== Nuclear envelope protein okuribin (okuribin) in Homo sapiens ==

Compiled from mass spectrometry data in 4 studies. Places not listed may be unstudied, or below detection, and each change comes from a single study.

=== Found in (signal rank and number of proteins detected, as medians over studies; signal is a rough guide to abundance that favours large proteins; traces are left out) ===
coronary artery smooth muscle cells	rank 600 of 3600 (2 studies, 550 to 660)
mitral valve	rank 300 of 780 (1 study)

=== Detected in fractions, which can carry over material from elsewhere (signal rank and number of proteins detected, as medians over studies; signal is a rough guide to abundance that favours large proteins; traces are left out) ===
RPE-1 cells, cell-derived extracellular matrix	rank 74 of 1200 (1 study)